**Proteome of E. coli rnpA49 with a five-fold rnpA49 gene amplification versus the rnpA49 parent at 40 °C (1 to 366 of 732)**

The rnpA49 (R46H) allele of the RNase P protein subunit makes E. coli temperature-sensitive because RNase P is required for tRNA 5' maturation. A spontaneous suppressor carrying about five copies of the rnpA49 region was compared with its rnpA49 parent at the restrictive temperature of 40 °C, where the parent grows poorly.

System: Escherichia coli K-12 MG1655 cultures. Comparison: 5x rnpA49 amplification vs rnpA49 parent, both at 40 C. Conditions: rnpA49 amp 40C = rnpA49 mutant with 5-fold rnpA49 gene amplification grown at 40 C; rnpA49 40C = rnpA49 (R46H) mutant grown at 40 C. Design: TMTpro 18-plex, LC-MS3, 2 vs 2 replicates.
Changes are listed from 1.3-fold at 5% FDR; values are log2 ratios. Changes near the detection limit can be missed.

Of 1819 proteins compared, 373 were higher and 359 lower in “rnpA49 amp 40C” than in “rnpA49 40C”.

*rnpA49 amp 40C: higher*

| gene | accession | log2 fold change | same direction in | q |
| --- | --- | --- | --- | --- |
| yieH | P31467 | +2.9 | 2/2 | 0.0007 |
| cadA | P0A9H3 | +2.7 | 2/2 | 0.002 |
| bcsE | P37657 | +2.6 | 2/2 | 0.004 |
| yieE | P0ADM8 | +2.5 | 2/2 | 0.0006 |
| rnpA | B1X9T2 | +2.4 | 2/2 | 0.002 |
| yidA | P0A8Y5 | +2.4 | 2/2 | 0.0006 |
| prpC | P31660 | +2.3 | 2/2 | 0.002 |
| pyrB | P0A786 | +2.3 | 2/2 | 0.02 |
| dgoD | B1X9C1 | +2.2 | 2/2 | 0.0009 |
| birA | P06709 | +2.2 | 2/2 | 0.01 |
| yidZ | B1X9U0 | +2.1 | 2/2 | 0.002 |
| fimC | P31697 | +2.1 | 2/2 | 0.0006 |
| pldA | P0A921 | +2.1 | 2/2 | 0.003 |
| pptA | B1XDG9 | +2.0 | 2/2 | 0.004 |
| nmpC | P21420 | +2.0 | 2/2 | 0.003 |
| chrR | P0AGE6 | +2.0 | 2/2 | 0.001 |
| ycgN | C4ZTM2 | +1.9 | 2/2 | 0.005 |
| ade | P31441 | +1.8 | 2/2 | 0.002 |
| mepA | P0C0T5 | +1.7 | 2/2 | 0.002 |
| ibpA | C4ZYW4 | +1.7 | 2/2 | 0.0008 |
| prpB | P77541 | +1.7 | 2/2 | 0.002 |
| tnaA | B1X9T7 | +1.6 | 2/2 | 0.0006 |
| prpD | P77243 | +1.5 | 2/2 | 0.0006 |
| selU | P33667 | +1.5 | 2/2 | 0.02 |
| mcrB | P15005 | +1.5 | 2/2 | 0.003 |
| ybiU | P75791 | +1.5 | 2/2 | 0.0009 |
| hyi | P30147 | +1.5 | 2/2 | 0.001 |
| yddB | P31827 | +1.5 | 2/2 | 0.002 |
| dnaN | P0A988 | +1.5 | 2/2 | 0.0006 |
| sgrR | P33595 | +1.5 | 2/2 | 0.002 |
| carA | P0A6F1 | +1.4 | 2/2 | 0.02 |
| glcD | P0AEP9 | +1.4 | 2/2 | 0.002 |
| lpxH | C4ZUX2 | +1.4 | 2/2 | 0.02 |
| fadE | Q47146 | +1.4 | 2/2 | 0.002 |
| cbl | Q47083 | +1.4 | 2/2 | 0.002 |
| fliC | P04949 | +1.4 | 2/2 | 0.009 |
| dhaM | P37349 | +1.4 | 2/2 | 0.002 |
| yqeF | Q46939 | +1.4 | 2/2 | 0.002 |
| malT | C4ZVX0 | +1.3 | 2/2 | 0.001 |
| pdhR | P0ACL9 | +1.3 | 2/2 | 0.008 |
| pdxY | P77150 | +1.3 | 2/2 | 0.01 |
| ilvB | P08142 | +1.3 | 2/2 | 0.005 |
| rlhA | P76104 | +1.3 | 2/2 | 0.002 |
| rbsA | P04983 | +1.3 | 2/2 | 0.002 |
| cynR | P27111 | +1.3 | 2/2 | 0.005 |
| zapB | P0AF36 | +1.3 | 2/2 | 0.009 |
| ykgF | P77536 | +1.3 | 2/2 | 0.002 |
| rbsD | C4ZZ26 | +1.3 | 2/2 | 0.003 |
| spy | P77754 | +1.3 | 2/2 | 0.0007 |
| ompT | P09169 | +1.3 | 2/2 | 0.002 |
| fecE | P15031 | +1.3 | 2/2 | 0.007 |
| cysN | P23845 | +1.3 | 2/2 | 0.002 |
| dps | C4ZXY4 | +1.2 | 2/2 | 0.002 |
| dgoR | P31460 | +1.2 | 2/2 | 0.004 |
| zntR | P0ACS5 | +1.2 | 2/2 | 0.002 |
| iclR | P16528 | +1.2 | 2/2 | 0.003 |
| panD | B1XCA6 | +1.2 | 2/2 | 0.003 |
| rnlA | P52129 | +1.2 | 2/2 | 0.02 |
| waaC | P24173 | +1.2 | 2/2 | 0.002 |
| tdcE | P42632 | +1.2 | 2/2 | 0.009 |
| nrdE | P39452 | +1.2 | 2/2 | 0.002 |
| gcl | P0AEP7 | +1.2 | 2/2 | 0.002 |
| fimB | P0ADH5 | +1.2 | 2/2 | 0.002 |
| fruB | P69811 | +1.2 | 2/2 | 0.001 |
| nlpA | P04846 | +1.2 | 2/2 | 0.002 |
| yggS | P67080 | +1.2 | 2/2 | 0.005 |
| recN | P05824 | +1.2 | 2/2 | 0.005 |
| purT | P33221 | +1.2 | 2/2 | 0.002 |
| eptC | P0CB39 | +1.1 | 2/2 | 0.002 |
| yebV | P64503 | +1.1 | 2/2 | 0.008 |
| purL | P15254 | +1.1 | 2/2 | 0.002 |
| fhuC | P07821 | +1.1 | 2/2 | 0.003 |
| mdoB | P39401 | +1.1 | 2/2 | 0.002 |
| dosC | P0AA89 | +1.1 | 2/2 | 0.002 |
| frmB | B1XEU8 | +1.0 | 2/2 | 0.005 |
| rffG | P27830 | +1.0 | 2/2 | 0.003 |
| csiE | P54901 | +1.0 | 2/2 | 0.003 |
| adhP | P39451 | +1.0 | 2/2 | 0.003 |
| ydcJ | P76097 | +1.0 | 2/2 | 0.02 |
| allB | B1XGB0 | +1.0 | 2/2 | 0.007 |
| insL2 | P0CF92 | +1.0 | 2/2 | 0.003 |
| leuC | C4ZPZ5 | +1.0 | 2/2 | 0.002 |
| rimM | C4ZYM6 | +1.0 | 2/2 | 0.004 |
| ampH | P0AD70 | +1.0 | 2/2 | 0.004 |
| yihM | P32134 | +1.0 | 2/2 | 0.004 |
| phnO | P16691 | +1.0 | 2/2 | 0.005 |
| ygiQ | Q46861 | +1.0 | 2/2 | 0.002 |
| tsgA | C4ZUM0 | +1.0 | 2/2 | 0.005 |
| garD | P39829 | +1.0 | 2/2 | 0.01 |
| recQ | P15043 | +1.0 | 2/2 | 0.004 |
| ada | P06134 | +0.9 | 2/2 | 0.05 |
| ycfS | P75954 | +0.9 | 2/2 | 0.008 |
| ydcH | P0ACW6 | +0.9 | 2/2 | 0.02 |
| bcsG | P37659 | +0.9 | 2/2 | 0.004 |
| yjdM | P0AFJ1 | +0.9 | 2/2 | 0.02 |
| yoaA | P76257 | +0.9 | 2/2 | 0.007 |
| proV | P14175 | +0.9 | 2/2 | 0.002 |
| pdeB | P77473 | +0.9 | 2/2 | 0.003 |
| dgcP | P76245 | +0.9 | 2/2 | 0.003 |
| yheT | P45524 | +0.9 | 2/2 | 0.02 |
| epmB | P39280 | +0.9 | 2/2 | 0.002 |
| cysG | P0AEA8 | +0.9 | 2/2 | 0.005 |
| yeaD | P39173 | +0.9 | 2/2 | 0.01 |
| ybjD | P75828 | +0.9 | 2/2 | 0.003 |
| lamB | B1XC35 | +0.9 | 2/2 | 0.004 |
| idnO | P0A9P9 | +0.9 | 2/2 | 0.004 |
| fadB | B1XAK8 | +0.9 | 2/2 | 0.002 |
| purD | P15640 | +0.9 | 2/2 | 0.003 |
| rsxC | B1XFU1 | +0.9 | 2/2 | 0.006 |
| carB | P00968 | +0.9 | 2/2 | 0.02 |
| sdaB | P30744 | +0.9 | 2/2 | 0.008 |
| hcxB | P30178 | +0.9 | 2/2 | 0.003 |
| rnhB | B1XD52 | +0.9 | 2/2 | 0.002 |
| xylA | C4ZXF6 | +0.9 | 2/2 | 0.002 |
| speC | P21169 | +0.9 | 2/2 | 0.007 |
| rep | P09980 | +0.9 | 2/2 | 0.005 |
| cysH | B1XDH5 | +0.9 | 2/2 | 0.002 |
| trmH | P0AGJ2 | +0.9 | 2/2 | 0.005 |
| ompC | P06996 | +0.9 | 2/2 | 0.002 |
| wecF | P56258 | +0.9 | 2/2 | 0.003 |
| uacR | Q46802 | +0.9 | 2/2 | 0.009 |
| speB | P60651 | +0.8 | 2/2 | 0.02 |
| rfbD | P37760 | +0.8 | 2/2 | 0.006 |
| insH6 | P0CE53 | +0.8 | 2/2 | 0.004 |
| cyaA | P00936 | +0.8 | 2/2 | 0.006 |
| dnaA | P03004 | +0.8 | 2/2 | 0.004 |
| cadC | P23890 | +0.8 | 2/2 | 0.005 |
| plaP | P0AA47 | +0.8 | 2/2 | 0.009 |
| cysI | P17846 | +0.8 | 2/2 | 0.002 |
| gluQ | P27305 | +0.8 | 2/2 | 0.004 |
| waaG | P25740 | +0.8 | 2/2 | 0.002 |
| recG | P24230 | +0.8 | 2/2 | 0.003 |
| gntK | P46859 | +0.8 | 2/2 | 0.004 |
| waaF | P37692 | +0.8 | 2/2 | 0.005 |
| wecD | P27832 | +0.8 | 2/2 | 0.008 |
| hsdS | P05719 | +0.8 | 2/2 | 0.008 |
| ybjX | P75829 | +0.8 | 2/2 | 0.004 |
| yciE | P21363 | +0.8 | 2/2 | 0.002 |
| astB | P76216 | +0.8 | 2/2 | 0.004 |
| wecE | P27833 | +0.8 | 2/2 | 0.01 |
| mrdA | P0AD65 | +0.8 | 2/2 | 0.008 |
| speG | P0A951 | +0.8 | 2/2 | 0.004 |
| ppiB | P23869 | +0.8 | 2/2 | 0.002 |
| trmA | P23003 | +0.8 | 2/2 | 0.002 |
| priA | P17888 | +0.8 | 2/2 | 0.01 |
| fdoH | P0AAJ5 | +0.8 | 2/2 | 0.02 |
| tatD | P27859 | +0.8 | 2/2 | 0.004 |
| thrP | P27837 | +0.8 | 2/2 | 0.002 |
| lpxB | C4ZRS4 | +0.8 | 2/2 | 0.01 |
| hemN | P32131 | +0.8 | 2/2 | 0.002 |
| yigZ | P27862 | +0.7 | 2/2 | 0.01 |
| murB | P08373 | +0.7 | 2/2 | 0.009 |
| polA | P00582 | +0.7 | 2/2 | 0.002 |
| gatD | P0A9S3 | +0.7 | 2/2 | 0.007 |
| aroF | P00888 | +0.7 | 2/2 | 0.02 |
| hsdM | P08957 | +0.7 | 2/2 | 0.003 |
| ftsI | P0AD68 | +0.7 | 2/2 | 0.01 |
| purH | C5A0U7 | +0.7 | 2/2 | 0.002 |
| pdeL | P21514 | +0.7 | 2/2 | 0.008 |
| queF | Q46920 | +0.7 | 2/2 | 0.004 |
| bluR | P75989 | +0.7 | 2/2 | 0.007 |
| fdoG | P32176 | +0.7 | 2/2 | 0.002 |
| mcrC | P15006 | +0.7 | 2/2 | 0.02 |
| pqqU | P76115 | +0.7 | 2/2 | 0.006 |
| kch | P31069 | +0.7 | 2/2 | 0.007 |
| entB | P0ADI4 | +0.7 | 2/2 | 0.01 |
| ygfK | Q46811 | +0.7 | 2/2 | 0.006 |
| yfeX | P76536 | +0.7 | 2/2 | 0.002 |
| fdoI | P0AEL0 | +0.7 | 2/2 | 0.01 |
| wbbL | P36667 | +0.7 | 2/2 | 0.01 |
| ptrB | P24555 | +0.7 | 2/2 | 0.009 |
| htrL | P25666 | +0.7 | 2/2 | 0.02 |
| maoP | P0ADN2 | +0.7 | 2/2 | 0.01 |
| stpA | P0ACG1 | +0.7 | 2/2 | 0.007 |
| ygjP | P42597 | +0.7 | 2/2 | 0.007 |
| pth | P0A7D1 | +0.7 | 2/2 | 0.002 |
| purC | B1XAE8 | +0.7 | 2/2 | 0.003 |
| dgcJ | P76237 | +0.7 | 2/2 | 0.005 |
| creC | P08401 | +0.7 | 2/2 | 0.009 |
| ydcI | P77171 | +0.7 | 2/2 | 0.007 |
| pabA | P00903 | +0.7 | 2/2 | 0.007 |
| srkA | P0C0K3 | +0.7 | 2/2 | 0.006 |
| nagK | C4ZS59 | +0.7 | 2/2 | 0.02 |

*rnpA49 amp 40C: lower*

| gene | accession | log2 fold change | same direction in | q |
| --- | --- | --- | --- | --- |
| cirA | P17315 | -2.1 | 2/2 | 0.001 |
| bhsA | P0AB40 | -2.0 | 2/2 | 0.003 |
| gatC | P69831 | -1.9 | 2/2 | 0.002 |
| hisC | B1X6V8 | -1.9 | 2/2 | 0.0006 |
| narV | P0AF32 | -1.9 | 2/2 | 0.004 |
| yjbB | P0AF43 | -1.8 | 2/2 | 0.004 |
| ydiK | P0AFS7 | -1.8 | 2/2 | 0.003 |
| yqjH | Q46871 | -1.8 | 2/2 | 0.002 |
| hisH | P60595 | -1.7 | 2/2 | 0.001 |
| hisF | B1X6W2 | -1.7 | 2/2 | 0.0006 |
| pgsA | P0ABF8 | -1.6 | 2/2 | 0.002 |
| bioD2 | P0A6E9 | -1.6 | 2/2 | 0.002 |
| puuE | P50457 | -1.6 | 2/2 | 0.003 |
| rsfS | P0AAT6 | -1.5 | 2/2 | 0.002 |
| yggT | P64564 | -1.5 | 2/2 | 0.01 |
| hisD | P06988 | -1.5 | 2/2 | 0.0006 |
| hisG | P60757 | -1.5 | 2/2 | 0.0006 |
| bamB | P77774 | -1.5 | 2/2 | 0.002 |
| yegU | P76418 | -1.4 | 2/2 | 0.001 |
| mdtK | B1XFX3 | -1.4 | 2/2 | 0.002 |
| trpB | P0A879 | -1.4 | 2/2 | 0.002 |
| narK | P10903 | -1.4 | 2/2 | 0.003 |
| hyaB | P0ACD8 | -1.4 | 2/2 | 0.008 |
| ompA | P0A910 | -1.4 | 2/2 | 0.006 |
| hisB | P06987 | -1.4 | 2/2 | 0.0006 |
| ansB | P00805 | -1.4 | 2/2 | 0.002 |
| gabT | P22256 | -1.4 | 2/2 | 0.002 |
| ybdL | P77806 | -1.4 | 2/2 | 0.004 |
| galP | P0AEP1 | -1.3 | 2/2 | 0.002 |
| puuD | P76038 | -1.3 | 2/2 | 0.002 |
| rbfA | B1XGX9 | -1.3 | 2/2 | 0.002 |
| fabA | B1X8Q8 | -1.3 | 2/2 | 0.001 |
| rseA | P0AFX7 | -1.3 | 2/2 | 0.004 |
| matP | C4ZQ82 | -1.3 | 2/2 | 0.003 |
| dmsA | P18775 | -1.3 | 2/2 | 0.004 |
| rimP | P0A8A8 | -1.3 | 2/2 | 0.003 |
| msrC | P76270 | -1.3 | 2/2 | 0.002 |
| dctA | C4ZW75 | -1.3 | 2/2 | 0.002 |
| hisI | P06989 | -1.2 | 2/2 | 0.002 |
| hisA | P10371 | -1.2 | 2/2 | 0.002 |
| sufA | P77667 | -1.2 | 2/2 | 0.002 |
| ghxP | P0AF52 | -1.2 | 2/2 | 0.01 |
| ybaV | P0AAR8 | -1.2 | 2/2 | 0.002 |
| melA | P06720 | -1.2 | 2/2 | 0.002 |
| dtpB | P36837 | -1.2 | 2/2 | 0.002 |
| dcrB | P0AEE1 | -1.2 | 2/2 | 0.008 |
| proP | P0C0L7 | -1.2 | 2/2 | 0.002 |
| chbG | C4ZZ89 | -1.2 | 2/2 | 0.005 |
| yebY | P64506 | -1.2 | 2/2 | 0.002 |
| aaeA | B1XHL3 | -1.2 | 2/2 | 0.005 |
| yajL | Q46948 | -1.2 | 2/2 | 0.002 |
| gstA | P0A9D2 | -1.2 | 2/2 | 0.004 |
| yfdI | P76507 | -1.2 | 2/2 | 0.02 |
| yagF | P77596 | -1.2 | 2/2 | 0.002 |
| insE6 | P0CF71 | -1.1 | 2/2 | 0.004 |
| lsrG | B1XEA6 | -1.1 | 2/2 | 0.01 |
| ydhJ | P76185 | -1.1 | 2/2 | 0.002 |
| uspF | P37903 | -1.1 | 2/2 | 0.002 |
| nikA | P33590 | -1.1 | 2/2 | 0.004 |
| ruvA | P0A809 | -1.1 | 2/2 | 0.002 |
| ycbB | P22525 | -1.1 | 2/2 | 0.002 |
| htpX | B1XH97 | -1.1 | 2/2 | 0.003 |
| lsrA | P77257 | -1.1 | 2/2 | 0.002 |
| ygiM | P0ADT8 | -1.1 | 2/2 | 0.002 |
| yqhA | C4ZQS4 | -1.1 | 2/2 | 0.002 |
| ftsY | P10121 | -1.1 | 2/2 | 0.002 |
| putA | P09546 | -1.0 | 2/2 | 0.002 |
| metF | P0AEZ1 | -1.0 | 2/2 | 0.002 |
| cstA | P15078 | -1.0 | 2/2 | 0.002 |
| narH | P11349 | -1.0 | 2/2 | 0.004 |
| sdhC | P69054 | -1.0 | 2/2 | 0.003 |
| caiA | B1XBG4 | -1.0 | 2/2 | 0.003 |
| yhbW | P0ADV5 | -1.0 | 2/2 | 0.002 |
| tehB | P25397 | -1.0 | 2/2 | 0.003 |
| sodC | P0AGD1 | -1.0 | 2/2 | 0.002 |
| frdA | P00363 | -1.0 | 2/2 | 0.001 |
| uxuA | C4ZT10 | -1.0 | 2/2 | 0.002 |
| pstA | P07654 | -1.0 | 2/2 | 0.006 |
| zapG | P0ADW3 | -1.0 | 2/2 | 0.005 |
| ispH | B1XBF4 | -1.0 | 2/2 | 0.002 |
| manZ | P69805 | -1.0 | 2/2 | 0.002 |
| tyrA | P07023 | -1.0 | 2/2 | 0.002 |
| cysQ | P22255 | -1.0 | 2/2 | 0.002 |
| glpT | P08194 | -1.0 | 2/2 | 0.004 |
| yqhC | Q46855 | -1.0 | 2/2 | 0.005 |
| fepA | P05825 | -1.0 | 2/2 | 0.01 |
| putP | P07117 | -0.9 | 2/2 | 0.003 |
| grxD | P0AC69 | -0.9 | 2/2 | 0.004 |
| garR | P0ABQ2 | -0.9 | 2/2 | 0.006 |
| gnsA | P0AC92 | -0.9 | 2/2 | 0.03 |
| uxaC | P0A8G3 | -0.9 | 2/2 | 0.002 |
| rpsP | P0A7T3 | -0.9 | 2/2 | 0.003 |
| frdC | P0A8Q0 | -0.9 | 2/2 | 0.002 |
| gabD | P25526 | -0.9 | 2/2 | 0.002 |
| pmrD | P37590 | -0.9 | 2/2 | 0.004 |
| aceA | P0A9G6 | -0.9 | 2/2 | 0.002 |
| dppC | P0AEG1 | -0.9 | 2/2 | 0.003 |
| ycgL | P0AB43 | -0.9 | 2/2 | 0.003 |
| ynjE | P78067 | -0.9 | 2/2 | 0.007 |
| treB | P36672 | -0.9 | 2/2 | 0.006 |
| puuC | P23883 | -0.9 | 2/2 | 0.01 |
| lplA | P32099 | -0.9 | 2/2 | 0.008 |
| cusR | P0ACZ8 | -0.9 | 2/2 | 0.005 |
| yciH | P08245 | -0.9 | 2/2 | 0.002 |
| dtd | C5A055 | -0.9 | 2/2 | 0.002 |
| pnuC | P0AFK2 | -0.9 | 2/2 | 0.003 |
| nupC | P0AFF2 | -0.9 | 2/2 | 0.05 |
| glgP | P0AC86 | -0.9 | 2/2 | 0.003 |
| rfbX | P37746 | -0.8 | 2/2 | 0.005 |
| katE | P21179 | -0.8 | 2/2 | 0.02 |
| aceB | P08997 | -0.8 | 2/2 | 0.002 |
| yajC | P0ADZ7 | -0.8 | 2/2 | 0.004 |
| macA | P75830 | -0.8 | 2/2 | 0.002 |
| greA | P0A6W5 | -0.8 | 2/2 | 0.002 |
| galM | P0A9C3 | -0.8 | 2/2 | 0.005 |
| betB | P17445 | -0.8 | 2/2 | 0.002 |
| ydeN | P77318 | -0.8 | 2/2 | 0.003 |
| mlaA | P76506 | -0.8 | 2/2 | 0.002 |
| narG | P09152 | -0.8 | 2/2 | 0.005 |
| dmsD | P69853 | -0.8 | 2/2 | 0.009 |
| yeaY | P0AA91 | -0.8 | 2/2 | 0.003 |
| sad | P76149 | -0.8 | 2/2 | 0.002 |
| glnP | P0AEQ6 | -0.8 | 2/2 | 0.02 |
| yehR | P33354 | -0.8 | 2/2 | 0.007 |
| yacL | C4ZRL2 | -0.8 | 2/2 | 0.008 |
| minD | P0AEZ3 | -0.8 | 2/2 | 0.002 |
| clpA | P0ABH9 | -0.8 | 2/2 | 0.003 |
| secY | P0AGA2 | -0.8 | 2/2 | 0.004 |
| mscL | C4ZUE5 | -0.8 | 2/2 | 0.009 |
| mscS | P0C0S1 | -0.8 | 2/2 | 0.003 |
| glpD | P13035 | -0.8 | 2/2 | 0.007 |
| dcuA | P0ABN5 | -0.8 | 2/2 | 0.005 |
| ydjY | P76220 | -0.8 | 2/2 | 0.01 |
| tcyP | P77529 | -0.8 | 2/2 | 0.004 |
| smrA | P76053 | -0.8 | 2/2 | 0.003 |
| cpxR | P0AE88 | -0.8 | 2/2 | 0.009 |
| slmA | B1X975 | -0.8 | 2/2 | 0.009 |
| lhgD | P37339 | -0.7 | 2/2 | 0.03 |
| chbB | P69795 | -0.7 | 2/2 | 0.008 |
| kduD | P37769 | -0.7 | 2/2 | 0.05 |
| yqjC | P42616 | -0.7 | 2/2 | 0.002 |
| rnr | P21499 | -0.7 | 2/2 | 0.002 |
| nnr | P31806 | -0.7 | 2/2 | 0.03 |
| yeiE | P0ACR4 | -0.7 | 2/2 | 0.003 |
| pspB | P0AFM9 | -0.7 | 2/2 | 0.004 |
| yhbO | P45470 | -0.7 | 2/2 | 0.003 |
| yfeY | P76537 | -0.7 | 2/2 | 0.002 |
| metQ | P28635 | -0.7 | 2/2 | 0.002 |
| lptA | P0ADV1 | -0.7 | 2/2 | 0.003 |
| ytfQ | P39325 | -0.7 | 2/2 | 0.002 |
| uxaA | P42604 | -0.7 | 2/2 | 0.003 |
| gnsB | P77695 | -0.7 | 2/2 | 0.002 |
| der | C4ZX86 | -0.7 | 2/2 | 0.002 |
| mdh | C4ZSX4 | -0.7 | 2/2 | 0.002 |
| frr | B1XD41 | -0.7 | 2/2 | 0.002 |
| murA | P0A749 | -0.7 | 2/2 | 0.002 |
| rplN | B1X6G2 | -0.7 | 2/2 | 0.002 |
| nlpE | P40710 | -0.7 | 2/2 | 0.007 |
| pdxK | C4ZVU9 | -0.7 | 2/2 | 0.003 |
| yfcF | P77544 | -0.7 | 2/2 | 0.009 |
| rpoZ | C4ZXP1 | -0.7 | 2/2 | 0.009 |
| uspG | P39177 | -0.7 | 2/2 | 0.04 |
| efeO | P0AB24 | -0.7 | 2/2 | 0.002 |
| yheO | P64624 | -0.7 | 2/2 | 0.002 |
| ahpF | P35340 | -0.7 | 2/2 | 0.002 |
| tsuA | P33015 | -0.7 | 2/2 | 0.008 |
| fabB | P0A953 | -0.7 | 2/2 | 0.002 |
| rluC | P0AA39 | -0.7 | 2/2 | 0.002 |
| insI1 | P0CF88 | -0.7 | 2/2 | 0.009 |
| nadE | C4ZZ96 | -0.7 | 2/2 | 0.002 |
| nei | C4ZWI9 | -0.7 | 2/2 | 0.01 |
| rplL | C5A0S6 | -0.6 | 2/2 | 0.003 |
| dicA | P06966 | -0.6 | 2/2 | 0.009 |
| malE | P0AEX9 | -0.6 | 2/2 | 0.004 |
| paeA | P0AE45 | -0.6 | 2/2 | 0.006 |
| mglB | P0AEE5 | -0.6 | 2/2 | 0.003 |
| yhbP | C4ZSP5 | -0.6 | 2/2 | 0.008 |
| fryA | P77439 | -0.6 | 2/2 | 0.04 |
| obgE | P42641 | -0.6 | 2/2 | 0.005 |
| pliG | P76002 | -0.6 | 2/2 | 0.005 |
| pykA | P21599 | -0.6 | 2/2 | 0.003 |
| nusG | P0AFG0 | -0.6 | 2/2 | 0.009 |
| narP | P31802 | -0.6 | 2/2 | 0.006 |

RnpA and proteins encoded near it, such as YieH, YieE, YidA, YidZ and DnaN, are raised, consistent with co-amplification of the surrounding chromosomal segment. Histidine biosynthesis enzymes (HisC, HisH, HisF, HisD, HisG, HisB) are lower, while the small heat shock protein IbpA is higher. Because the parent is struggling at this temperature, part of the difference likely reflects its impaired growth rather than a direct effect of extra rnpA49 copies.